MRPS12 – Small ribosomal subunit protein uS12m, Saccharomyces cerevisiae

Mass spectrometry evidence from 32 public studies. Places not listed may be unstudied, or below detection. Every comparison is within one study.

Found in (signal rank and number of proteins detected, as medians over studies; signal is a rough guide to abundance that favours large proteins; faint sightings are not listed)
cultured cells: rank 1800 of 3800 (26 studies, middle half 1100 to 2200)

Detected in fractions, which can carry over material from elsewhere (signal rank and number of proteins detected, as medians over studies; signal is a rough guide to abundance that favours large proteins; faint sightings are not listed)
cultured cells, mitochondria: rank 330 of 2800 (3 studies, 160 to 410)
cultured cells, 3,000 g pellet: rank 890 of 3900 (1 study)
cultured cells, 1,000 g pellet: rank 990 of 3900 (1 study)

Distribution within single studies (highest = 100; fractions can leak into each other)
fractions of cultured cells: 3,000 g pellet 100, 1,000 g pellet 76, 6,000 g pellet 24

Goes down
nitrogen limitation (C/N 30) vs carbon limitation, in Saccharomyces cerevisiae chemostat cultures at dilution rate 0.2 per hour: 2.1x (n=2)
nitrogen limitation (C/N 50) vs carbon limitation, in Saccharomyces cerevisiae chemostat cultures at dilution rate 0.2 per hour: 3.2x (n=2)
2 h recovery vs YPE growth, wild type, in Saccharomyces cerevisiae cells: 1.7x (n=3)
10 h vs 0 h in sporulation medium, in diploid SK1 budding yeast cells: 2.2x (n=3)
prior heat shock vs no heat shock, 1 h glucose starvation with antimycin A, in haploid Saccharomyces cerevisiae cells grown in SCD medium: 2x (n=4)
37 °C vs 23 °C in wild type, in mitochondria isolated from Saccharomyces cerevisiae YPH499 cells: 1.6x (n=4)

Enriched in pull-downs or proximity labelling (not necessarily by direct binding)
Prp43-TAP pull-down vs untagged control pull-down, in TAP pull-downs from Saccharomyces cerevisiae BY4741 cells grown in YPD: quantified only in Prp43-TAP (n=4)
FLAG-tagged Jlp2 pull-down vs HA-tagged Jlp2 control, in anti-FLAG pull-downs from Saccharomyces cerevisiae cells: 37x (n=4)
Phb2-FLAG pull-down vs untagged wild-type control, LDS elution, in anti-FLAG pull-downs from lysed mitochondria of Saccharomyces cerevisiae: 7.6x (n=3)